== Proteins co-purifying with GFP-CSB versus GFP-NLS from chromatin of UV-irradiated human U2OS cells ==

CSB (ERCC6) is the protein that first binds RNA polymerase II when it stalls at UV-induced DNA damage, starting transcription-coupled repair. GFP-tagged CSB was expressed in CSB-knockout U2OS cells. It was pulled down with anti-GFP beads from the chromatin-enriched fraction one hour after 20 J/m2 UV-C. The comparison is against a pull-down of GFP carrying only a nuclear localization signal, which marks proteins that bind the beads or GFP non-specifically.

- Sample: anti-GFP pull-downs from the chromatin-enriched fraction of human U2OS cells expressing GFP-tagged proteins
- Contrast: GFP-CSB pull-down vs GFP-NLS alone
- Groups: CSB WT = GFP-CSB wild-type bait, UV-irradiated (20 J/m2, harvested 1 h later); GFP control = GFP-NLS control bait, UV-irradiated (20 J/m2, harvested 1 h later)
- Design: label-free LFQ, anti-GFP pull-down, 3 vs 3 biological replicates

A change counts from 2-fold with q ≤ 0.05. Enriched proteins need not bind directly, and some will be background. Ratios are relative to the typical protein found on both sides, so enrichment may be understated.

Of 984 proteins tested, 36 were enriched.

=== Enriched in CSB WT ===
{"Gene": "ERCC6", "Accession": "Q03468", "Protein": "DNA excision repair protein ERCC-6", "Factor": "11000x"}
{"Gene": "POLR2D", "Accession": "O15514", "Protein": "DNA-directed RNA polymerase II subunit RPB4", "Factor": "7.3x"}
{"Gene": "POLR2H", "Accession": "P52434", "Protein": "DNA-directed RNA polymerases I, II, and III subunit RPABC3", "Factor": "7.1x"}
{"Gene": "POLR2L", "Accession": "P62875", "Protein": "DNA-directed RNA polymerases I, II, and III subunit RPABC5", "Factor": "6.6x"}
{"Gene": "POLR2E", "Accession": "P19388", "Protein": "DNA-directed RNA polymerases I, II, and III subunit RPABC1", "Factor": "6.1x"}
{"Gene": "POLR2C", "Accession": "P19387", "Protein": "DNA-directed RNA polymerase II subunit RPB3", "Factor": "5.9x"}
{"Gene": "POLR2A", "Accession": "P24928", "Protein": "DNA-directed RNA polymerase II subunit RPB1", "Factor": "5.2x"}
{"Gene": "CDC73", "Accession": "Q6P1J9", "Protein": "Parafibromin", "Factor": "4.9x"}
{"Gene": "POLR2B", "Accession": "P30876", "Protein": "DNA-directed RNA polymerase II subunit RPB2", "Factor": "4.8x"}
{"Gene": "POLR2J3/POLR2J2/POLR2J", "Accession": "Q9H1A7", "Protein": "DNA-directed RNA polymerase II subunit RPB11-b2", "Factor": "4.5x"}
{"Gene": "YBX3", "Accession": "P16989", "Protein": "Y-box-binding protein 3", "Factor": "3.6x"}
{"Gene": "SKIC8", "Accession": "Q9GZS3", "Protein": "Superkiller complex protein 8", "Factor": "3.6x"}
{"Gene": "DDB1", "Accession": "Q16531", "Protein": "DNA damage-binding protein 1", "Factor": "3.5x"}
{"Gene": "RPS15A", "Accession": "P62244", "Protein": "Small ribosomal subunit protein uS8", "Factor": "3.5x"}
{"Gene": "CUL4A", "Accession": "Q13619", "Protein": "Cullin-4A", "Factor": "3.4x"}
{"Gene": "CTR9", "Accession": "Q6PD62", "Protein": "RNA polymerase-associated protein CTR9 homolog", "Factor": "3.2x"}
{"Gene": "RBMX", "Accession": "P38159", "Protein": "RNA-binding motif protein, X chromosome", "Factor": "3.2x"}
{"Gene": "PAF1", "Accession": "Q8N7H5", "Protein": "RNA polymerase II-associated factor 1 homolog", "Factor": "3.2x"}
{"Gene": "RPL31", "Accession": "P62899", "Protein": "Large ribosomal subunit protein eL31", "Factor": "3.1x"}
{"Gene": "LEO1", "Accession": "Q8WVC0", "Protein": "RNA polymerase-associated protein LEO1", "Factor": "2.9x"}
{"Gene": "RPS20", "Accession": "P60866", "Protein": "Small ribosomal subunit protein uS10", "Factor": "2.8x"}
{"Gene": "RPS17", "Accession": "P08708", "Protein": "Small ribosomal subunit protein eS17", "Factor": "2.5x"}
{"Gene": "PARP1", "Accession": "P09874", "Protein": "Poly [ADP-ribose] polymerase 1", "Factor": "2.4x"}
{"Gene": "HDAC10", "Accession": "Q969S8", "Protein": "Polyamine deacetylase HDAC10", "Factor": "2.3x"}
{"Gene": "UBE2C", "Accession": "O00762", "Protein": "Ubiquitin-conjugating enzyme E2 C", "Factor": "2.3x"}
{"Gene": "RPS16", "Accession": "P62249", "Protein": "Small ribosomal subunit protein uS9", "Factor": "2.2x"}
{"Gene": "HDAC6", "Accession": "Q9UBN7", "Protein": "Protein deacetylase HDAC6", "Factor": "2.2x"}
{"Gene": "H2BC14/H2BC15/H2BC9/…", "Accession": "Q99879", "Protein": "Histone H2B type 1-M", "Factor": "2.2x"}
{"Gene": "RPS2", "Accession": "P15880", "Protein": "Small ribosomal subunit protein uS5", "Factor": "2.2x"}
{"Gene": "RPS18", "Accession": "P62269", "Protein": "Small ribosomal subunit protein uS13", "Factor": "2.2x"}
{"Gene": "RPS12", "Accession": "P25398", "Protein": "Small ribosomal subunit protein eS12", "Factor": "2.1x"}
{"Gene": "INCENP", "Accession": "Q9NQS7", "Protein": "Inner centromere protein", "Factor": "2x"}

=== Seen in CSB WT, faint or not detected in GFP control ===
{"Gene name": "RPL36A", "Protein id": "P83881", "Name": "Large ribosomal subunit protein eL42", "Replicates detected": "3/3"}
{"Gene name": "ERCC8", "Protein id": "Q13216", "Name": "DNA excision repair protein ERCC-8", "Replicates detected": "3/3"}
{"Gene name": "KHDRBS1/KHDRBS2", "Protein id": "Q07666", "Name": "KH domain-containing, RNA-binding, signal transduction-associated protein 1", "Replicates detected": "3/3"}
{"Gene name": "EMD", "Protein id": "P50402", "Name": "Emerin", "Replicates detected": "3/3"}

Besides the bait, the enriched proteins include many RNA polymerase II subunits and the PAF1 complex (CDC73, CTR9, PAF1, LEO1). The CSA ubiquitin ligase is also represented by CSA (ERCC8), DDB1 and CUL4A, which fits CSB recruiting CSA to stalled polymerase. Several ribosomal proteins also score, and these are probably background binding in a chromatin pull-down.